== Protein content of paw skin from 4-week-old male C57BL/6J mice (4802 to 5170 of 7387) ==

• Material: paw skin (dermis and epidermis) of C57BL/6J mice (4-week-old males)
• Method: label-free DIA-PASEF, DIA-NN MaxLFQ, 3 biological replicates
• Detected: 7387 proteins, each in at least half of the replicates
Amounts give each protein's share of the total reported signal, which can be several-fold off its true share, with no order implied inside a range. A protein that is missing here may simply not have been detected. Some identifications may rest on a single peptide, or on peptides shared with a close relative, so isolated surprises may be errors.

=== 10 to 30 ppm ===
Arylacetamide deacetylase-like 3 (Aadacl3); ATP-binding cassette sub-family B member 10, mitochondrial (Abcb10); ATP-binding cassette sub-family D member 1 (Abcd1); Acyl-CoA dehydrogenase family member 10 (Acad10); Aldehyde dehydrogenase X, mitochondrial (Aldh1b1); ADP-ribosylation factor-like protein 5A (Arl5a/Arl5b); ATP synthase F(0) complex subunit C2, mitochondrial (Atp5mc2); Beclin-1 (Becn1); Bcl-2-related ovarian killer protein (Bok); Bromodomain-containing protein 2 (Brd2); Cell adhesion molecule 1 (Cadm1); C-type lectin domain family 11 member A (Clec11a); Carboxymethylenebutenolidase homolog (Cmbl); Protein cordon-bleu (Cobl); Catechol O-methyltransferase domain-containing protein 1 (Comtd1); Polycomb protein EED (Eed); Interferon-induced, double-stranded RNA-activated protein kinase (Eif2ak2); General transcription and DNA repair factor IIH helicase subunit XPD (Ercc2); Endoplasmic reticulum-Golgi intermediate compartment protein 2 (Ergic2); Nuclease EXOG, mitochondrial (Exog); Protocadherin Fat 2 (Fat2); FGFR1 oncogene partner 2 homolog (Fgfr1op2); Polyphosphoinositide phosphatase (Fig4); Retrovirus-related Env polyprotein from Fv-4 locus (Fv4); Guanidinoacetate N-methyltransferase (Gamt); Growth arrest-specific protein 6 (Gas6); Non-lysosomal glucosylceramidase (Gba2); Lysophospholipase D GDPD1 (Gdpd1); General transcription factor IIE subunit 2 (Gtf2e2).
Guanylate cyclase soluble subunit alpha-1 (Gucy1a1); Hephaestin (Heph); 3 beta-hydroxysteroid dehydrogenase/Delta 5-->4-isomerase type 1 (Hsd3b1/Hsd3b6); Interferon-induced 35 kDa protein homolog (Ifi35); Insulin-like growth factor-binding protein 2 (Igfbp2); Interferon regulatory factor 2-binding protein 1 (Irf2bp1); Katanin p60 ATPase-containing subunit A1 (Katna1); Voltage-gated potassium channel subunit beta-2 (Kcnab2); Lysine-specific demethylase 3B (Kdm3b); Target of rapamycin complex 2 subunit MAPKAP1 (Mapkap1); Myristoylated alanine-rich C-kinase substrate (Marcks); GATOR2 complex protein MIOS (Mios); ATPase MORC2A (Morc2a); U3 small nucleolar ribonucleoprotein protein MPP10 (Mphosph10); Large ribosomal subunit protein uL16m (Mrpl16); Myosin light chain kinase 2, skeletal/cardiac muscle (Mylk2); Arylamine N-acetyltransferase 1 (Nat1/Nat2); Cytoplasmic protein NCK2 (Nck2); U8 snoRNA-decapping enzyme (Nudt16/Nudt16l1); Occludin (Ocln); Phosphofurin acidic cluster sorting protein 1 (Pacs1); Astrocytic phosphoprotein PEA-15 (Pea15); Lysine-specific demethylase PHF2 (Phf2); Lysosomal phospholipase A and acyltransferase (Pla2g15); DNA polymerase alpha catalytic subunit (Pola1); DNA-directed RNA polymerase III subunit RPC3 (Polr3c); Peptidyl-prolyl cis-trans isomerase-like 3 (Ppil3); Protein phosphatase 1 regulatory subunit 1B (Ppp1r1b); Prostasin (Prss8).
Probable peptidyl-tRNA hydrolase (Ptrh1); Ras-related protein Rab-30 (Rab30); Calcipressin-1 (Rcan1); Ribosomal oxygenase 1 (Riox1); RUN and FYVE domain-containing protein 2 (Rufy2); Somatomedin-B and thrombospondin type-1 domain-containing protein (Sbspon); Syntenin-1 (Sdcbp); Sodium-coupled neutral amino acid transporter 7 (Slc38a7); Serine/threonine-protein kinase SMG1 (Smg1); Spermatogenesis-associated serine-rich protein 2 (Spats2); Thymocyte nuclear protein 1 (Thyn1); Transmembrane and coiled-coil domain protein 3 (Tmcc3); Transmembrane protease serine 4 (Tmprss4); Two pore calcium channel protein 1 (Tpcn1); Tetratricopeptide repeat protein 22 (Ttc22); Terminal uridylyltransferase 4 (Tut4/Tut7); Ubiquitin-conjugating enzyme E2 G2 (Ube2g2); Ubiquitin-like protein 7 (Ubl7); E3 ubiquitin-protein ligase UBR3 (Ubr3); Uridine-cytidine kinase-like 1 (Uckl1); Vacuolar protein sorting-associated protein 72 homolog (Vps72); WASH complex subunit 3 (Washc3); WD repeat-containing protein 3 (Wdr3); WD repeat-containing protein 37 (Wdr37); tRNA (34-2'-O)-methyltransferase regulator WDR6 (Wdr6); WD repeat-containing protein 81 (Wdr81); 3'-5' RNA helicase YTHDC2 (Ythdc2); Zinc finger protein 120 (Zfp120/Znf431); Zinc finger protein 148 (Znf148).

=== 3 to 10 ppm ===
Arylacetamide deacetylase (Aadac); Protein AATF (Aatf); ATP-dependent translocase ABCB1 (Abcb1a/Abcb4); Mitochondrial potassium channel ATP-binding subunit (Abcb8); Peroxisomal acyl-coenzyme A oxidase 2 (Acox2); Tartrate-resistant acid phosphatase type 5 (Acp5); Malonate--CoA ligase ACSF3, mitochondrial (Acsf3); Disintegrin and metalloproteinase domain-containing protein 12 (Adam12); Disintegrin and metalloproteinase domain-containing protein 15 (Adam15); A-kinase anchor protein 10, mitochondrial (Akap10); Alpha-1,2-mannosyltransferase ALG9 (Alg9); RNA demethylase ALKBH5 (Alkbh5); Anaphase-promoting complex subunit 1 (Anapc1); Anaphase-promoting complex subunit 4 (Anapc4); Angiogenin (Ang); tRNA endonuclease ANKZF1 (Ankzf1); Anthrax toxin receptor 2 (Antxr2); Apolipoprotein B receptor (Apobr); Rho GTPase-activating protein 5 (Arhgap5); Damage-control phosphatase ARMT1 (Armt1); Arntl2.
Autophagy-related protein 2 homolog B (Atg2b); Bestrophin-2 (Best2); Biogenesis of lysosome-related organelles complex 1 subunit 3 (Bloc1s3); BCL2/adenovirus E1B 19 kDa protein-interacting protein 3-like (Bnip3l); Bromodomain-containing protein 8 (Brd8); Seipin (Bscl2); B box and SPRY domain-containing protein (Bspry); Calmodulin-regulated spectrin-associated protein 1 (Camsap1); Capping protein, Arp2/3 and myosin-I linker protein 2 (Carmil2); Carnosine N-methyltransferase (Carnmt1); Coiled-coil domain-containing protein 12 (Ccdc12); Cyclin-H (Ccnh); Cyclin-dependent kinase 4 (Cdk4); Centrosomal protein of 170 kDa (Cep170/Cep170b); Cell growth regulator with EF hand domain protein 1 (Cgref1); Calcium-activated chloride channel regulator 2 (Clca2); H(+)/Cl(-) exchange transporter 7 (Clcn7); CAP-Gly domain-containing linker protein 4 (Clip4); Calsyntenin-1 (Clstn1); CCR4-NOT transcription complex subunit 10 (Cnot10); Collagen alpha-3(IV) chain (Col4a3).
Coronin-2A (Coro2a); Carboxypeptidase N catalytic chain (Cpn1); Copine-8 (Cpne8); Rootletin (Crocc); C-reactive protein (Crp); Beta/gamma crystallin domain-containing protein 3 (Crybg3); Cathepsin G (Ctsg); NADPH oxidase 2 (Cybb); Cytochrome P450 2B19 (Cyp2b19); Cytochrome P450 2J6 (Cyp2j6); Leukotriene-B4 omega-hydroxylase 3 (Cyp4f14); Cytohesin-3 (Cyth3); Death-associated protein kinase 1 (Dapk1); DNA damage-binding protein 2 (Ddb2); ATP-dependent DNA helicase DDX31 (Ddx31); Trans-1,2-dihydrobenzene-1,2-diol dehydrogenase (Dhdh); ATP-dependent DNA/RNA helicase DHX36 (Dhx36); DNA methyltransferase 1-associated protein 1 (Dmap1); Diphthine methyltransferase (Dph7); Protein dpy-30 homolog (Dpy30); Dihydropyrimidine dehydrogenase [NADP(+)] (Dpyd).
Dymeclin (Dym); EEF1A lysine methyltransferase 2 (Eef1akmt2); Ephrin-B1 (Efnb1); Ephrin-B2 (Efnb2); EH domain-binding protein 1-like protein 1 (Ehbp1l1); Peroxisomal bifunctional enzyme (Ehhadh); ETS-related transcription factor Elf-1 (Elf1); Elongator complex protein 4 (Elp4); ER membrane protein complex subunit 9 (Emc9); Receptor tyrosine-protein kinase erbB-3 (Erbb3); Endothelial cell-selective adhesion molecule (Esam); Acyl-CoA (8-3)-desaturase (Fads1); Protein FAM241B (Fam241b); F-box only protein 38 (Fbxo38); F-box only protein 4 (Fbxo4); rRNA-processing protein FCF1 homolog (Fcf1); Ferredoxin-2, mitochondrial (Fdx2); Mitochondrial fission 1 protein (Fis1); Formin-binding protein 4 (Fnbp4); Fos-related antigen 2 (Fosl2); Neutral alpha-glucosidase C (Ganc).
GRIP and coiled-coil domain-containing protein 2 (Gcc2); Glucose-fructose oxidoreductase domain-containing protein 1 (Gfod1); mRNA export factor GLE1 (Gle1); GPALPP motifs-containing protein 1 (Gpalpp1); Transmembrane glycoprotein NMB (Gpnmb); Grainyhead-like protein 2 homolog (Grhl2); Guanylate cyclase soluble subunit beta-1 (Gucy1b1); Class II histocompatibility antigen, M alpha chain (H2-DMa); H2-K1; Tyrosine-protein kinase HCK (Hck/Lyn/Src/…); Protein deacetylase HDAC6 (Hdac6); Hepatoma-derived growth factor-related protein 2 (Hdgfl2); Lymphocyte-specific helicase (Hells); E3 ubiquitin-protein ligase HERC2 (Herc2); 3-hydroxy-3-methylglutaryl-coenzyme A reductase (Hmgcr); Heparan sulfate 2-O-sulfotransferase 1 (Hs2st1); U3 small nucleolar ribonucleoprotein protein IMP3 (Imp3); Inositol polyphosphate-4-phosphatase type I A (Inpp4a); Importin-8 (Ipo8); IQ motif and SEC7 domain-containing protein 1 (Iqsec1); Integrin beta-3 (Itgb3).
Inositol-tetrakisphosphate 1-kinase (Itpk1); Inositol-trisphosphate 3-kinase A (Itpka); Jupiter microtubule associated homolog 2 (Jpt2); Histone acetyltransferase KAT8 (Kat8); Keratinocyte-associated transmembrane protein 2 (Kct2); KIF-binding protein (Kifbp); Kinesin-like protein KIFC1 (Kifc1); Lipopolysaccharide-binding protein (Lbp); LETM1 domain-containing protein 1 (Letmd1); Lysyl oxidase homolog 2 (Loxl2); Leucine-rich repeat-containing protein 9 (Lrrc9); Mannosyl-oligosaccharide 1,2-alpha-mannosidase IB (Man1a2); Epididymis-specific alpha-mannosidase (Man2b2); Meiosis regulator and mRNA stability factor 1 (Marf1); MAP/microtubule affinity-regulating kinase 3 (Mark3); MAU2 chromatid cohesion factor homolog (Mau2); Mediator of DNA damage checkpoint protein 1 (Mdc1); Mediator of RNA polymerase II transcription subunit 1 (Med1); Mediator of RNA polymerase II transcription subunit 16 (Med16); Mediator of RNA polymerase II transcription subunit 20 (Med20); E3 ubiquitin-protein ligase MIB1 (Mib1).
Misshapen-like kinase 1 (Mink1); Multiple inositol polyphosphate phosphatase 1 (Minpp1); Methylmalonic aciduria type A homolog, mitochondrial (Mmaa); Corrinoid adenosyltransferase MMAB (Mmab); Large ribosomal subunit protein bL12m (Mrpl12); Large ribosomal subunit protein uL18m (Mrpl18); Large ribosomal subunit protein uL2m (Mrpl2); Small ribosomal subunit protein uS12m (Mrps12); Small ribosomal subunit protein uS14m (Mrps14); 5-formyltetrahydrofolate cyclo-ligase (Mthfs); Translation initiation factor IF-2, mitochondrial (Mtif2); Mitochondrial transcription rescue factor 1 (Mtres1); Major urinary protein 4 (Mup4); Myosin-1 (Myh1/Myh3/Myh4/…); Unconventional myosin-IXa (Myo9a); NAD kinase 2, mitochondrial (Nadk2); Nibrin (Nbn); Nuclear receptor corepressor 2 (Ncor2); Nucleoporin NDC1 (Ndc1); Nuclear distribution protein nudE-like 1 (Ndel1); NADH dehydrogenase [ubiquinone] 1 alpha subcomplex subunit 5 (Ndufa5).
NADH dehydrogenase [ubiquinone] 1 alpha subcomplex assembly factor 4 (Ndufaf4); Protein arginine methyltransferase NDUFAF7, mitochondrial (Ndufaf7); NADH dehydrogenase [ubiquinone] 1 subunit C2 (Ndufc2); Ubiquitin-like protein NEDD8 (Nedd8); N-myc-interactor (Nmi); Nucleolar complex protein 4 homolog (Noc4l); Ribosome biogenesis protein NOP53 (Nop53); Neurogenic locus notch homolog protein 2 (Notch2); E3 SUMO-protein ligase NSE2 (Nsmce2); tRNA (cytosine(72)-C(5))-methyltransferase NSUN6 (Nsun6); NTF2-related export protein 1 (Nxt1); OCIA domain-containing protein 2 (Ociad2); Presenilin-associated rhomboid-like protein, mitochondrial (Parl); Poly [ADP-ribose] polymerase 2 (Parp2); Beta-parvin (Parvb); Protein PAT1 homolog 1 (Patl1); Lymphokine-activated killer T-cell-originated protein kinase (Pbk); Pre-B-cell leukemia transcription factor 1 (Pbx1); Protein-L-isoaspartate O-methyltransferase domain-containing protein 2 (Pcmtd2); Programmed cell death protein 2 (Pdcd2); Retinal rod rhodopsin-sensitive cGMP 3',5'-cyclic phosphodiesterase subunit delta (Pde6d).
Phosphorylated adapter RNA export protein (Phax); Pyridoxal phosphate phosphatase PHOSPHO2 (Phospho2); 5-phosphohydroxy-L-lysine phospho-lyase (Phykpl); phospholipase A2 inhibitor and Ly6/PLAUR domain-containing protein (Pinlyp); Phosphatidylinositol 5-phosphate 4-kinase type-2 beta (Pip4k2b); Type 1 phosphatidylinositol 4,5-bisphosphate 4-phosphatase (Pip4p1); Phosphatidylserine decarboxylase proenzyme, mitochondrial (Pisd); Platelet-activating factor acetylhydrolase (Pla2g7); Pleckstrin homology domain-containing family A member 2 (Plekha2); Plexin-A1 (Plxna1/Plxna3); N-fatty-acyl-amino acid synthase/hydrolase PM20D1 (Pm20d1); DNA polymerase delta subunit 2 (Pold2); DNA-directed RNA polymerase I subunit RPA1 (Polr1a); DNA-directed RNA polymerase II subunit RPB9 (Polr2i); Peptidyl-prolyl cis-trans isomerase-like 4 (Ppil4); Serine/threonine-protein kinase D2 (Prkd2); DNA-dependent protein kinase catalytic subunit (Prkdc); Protein PRRC2B (Prrc2b); Tyrosine-protein phosphatase non-receptor type 3 (Ptpn3); Peroxidasin homolog (Pxdn); PX domain-containing protein kinase-like protein (Pxk).
Glycogen phosphorylase, muscle form (Pygm); Ras-related protein Rab-31 (Rab31); Guanine nucleotide exchange factor for Rab-3A (Rab3il1); Ras GTPase-activating protein 4 (Rasa4); RNA-binding protein 33 (Rbm33); RELT-like protein 1 (Rell1); Ammonium transporter Rh type B (Rhbg); Serine/threonine-protein kinase RIO2 (Riok2); E3 ubiquitin-protein ligase RING2 (Rnf2); Ribonuclease P protein subunit p38 (Rpp38); Ribonuclease P protein subunit p40 (Rpp40); Ribosomal RNA processing protein 1 homolog A (Rrp1); Probable ribosome biogenesis protein RLP24 (Rsl24d1); NAD(P)H oxidoreductase RTN4IP1, mitochondrial (Rtn4ip1); Protein S100-A1 (S100a1); Serum amyloid A-4 protein (Saa4); Sarcosine dehydrogenase, mitochondrial (Sardh); Succinate dehydrogenase [ubiquinone] cytochrome b small subunit, mitochondrial (Sdhd); Signal peptidase complex catalytic subunit SEC11C (Sec11c); Selenoprotein F (Selenof); Selenoprotein M (Selenom).
Selenide, water dikinase 2 (Sephs2); O-phosphoseryl-tRNA(Sec) selenium transferase (Sepsecs); Protein Z-dependent protease inhibitor (Serpina10); Nucleotide exchange factor SIL1 (Sil1); Mitochondrial ornithine transporter 1 (Slc25a15); High affinity copper uptake protein 1 (Slc31a1); Solute carrier family 46 member 2 (Slc46a2); Anion exchange protein 2 (Slc4a2); Solute carrier family 66 member 2 (Slc66a2); Sodium- and chloride-dependent neutral and basic amino acid transporter B(0+) (Slc6a14); Sodium-dependent noradrenaline transporter (Slc6a2); Slit homolog 3 protein (Slit3); N-lysine methyltransferase SMYD2 (Smyd2); Sorting nexin-33 (Snx33); Serum response factor (Srf); SLIT-ROBO Rho GTPase-activating protein 1 (Srgap1/Srgap2); Sarcospan (Sspn); Signal transducer and activator of transcription 5B (Stat5b); Stonin-1 (Ston1); Sulfotransferase 1A1 (Sult1a1); TAF6-like RNA polymerase II p300/CBP-associated factor-associated factor 65 kDa subunit 6L (Taf6l).
Serine/threonine-protein kinase TAO1 (Taok1); RISC-loading complex subunit TARBP2 (Tarbp2); TBC1 domain family member 4 (Tbc1d4); TBC1 domain family member 5 (Tbc1d5); Tubulin-specific chaperone cofactor E-like protein (Tbcel); T-box transcription factor TBX1 (Tbx1); tRNA (32-2'-O)-methyltransferase regulator THADA (Thada); Thiamine-triphosphatase (Thtpa); Thymidine kinase, cytosolic (Tk1); Triokinase/FMN cyclase (Tkfc); Transmembrane protein 100 (Tmem100); Transmembrane protein 126A (Tmem126a); Trinucleotide repeat-containing gene 6B protein (Tnrc6b); Mitochondrial import receptor subunit TOM40B (Tomm40l); Torsin-1B (Tor1b); Thiopurine S-methyltransferase (Tpmt); TRAF-type zinc finger domain-containing protein 1 (Trafd1); Tripartite motif-containing protein 3 (Trim3); tRNA methyltransferase 10 homolog C (Trmt10c); Mitochondrial tRNA-specific 2-thiouridylase 1 (Trmu); Tumor protein p53-inducible protein 11 (Trp53i11).
Transient receptor potential cation channel subfamily M member 4 (Trpm4); Transformation/transcription domain-associated protein (Trrap); tRNA-splicing endonuclease subunit Sen34 (Tsen34); Tetraspanin-4 (Tspan4); Tetraspanin-8 (Tspan8); U5 small nuclear ribonucleoprotein TSSC4 (Tssc4); Ttc26; Gamma-tubulin complex component 2 (Tubgcp2); Uveal autoantigen with coiled-coil domains and ankyrin repeats (Uaca); Upstream-binding protein 1 (Ubp1); Uridine-cytidine kinase 2 (Uck2); E3 ubiquitin-protein ligase UHRF1 (Uhrf1); USP6 N-terminal-like protein (Usp6nl); Vesicle-associated membrane protein 4 (Vamp4); Vang-like protein 1 (Vangl1); Valine--tRNA ligase, mitochondrial (Vars2); Synaptic vesicle membrane protein VAT-1 homolog-like (Vat1l); Vacuolar protein sorting-associated protein 37A (Vps37a); WD repeat domain phosphoinositide-interacting protein 4 (Wdr45); WD repeat-containing protein 74 (Wdr74); WD repeat-containing protein 91 (Wdr91).
WAP, Kazal, immunoglobulin, Kunitz and NTR domain-containing protein 2 (Wfikkn2); Protein Wiz (Wiz); NEDD4-like E3 ubiquitin-protein ligase WWP2 (Wwp2); DNA repair protein complementing XP-C cells homolog (Xpc); Protein yippee-like 5 (Ypel5); Palmitoyltransferase ZDHHC20 (Zdhhc20); Palmitoyltransferase ZDHHC5 (Zdhhc5); Zinc finger protein 219 (Znf219); E3 ubiquitin-protein ligase ZNRF2 (Znrf2).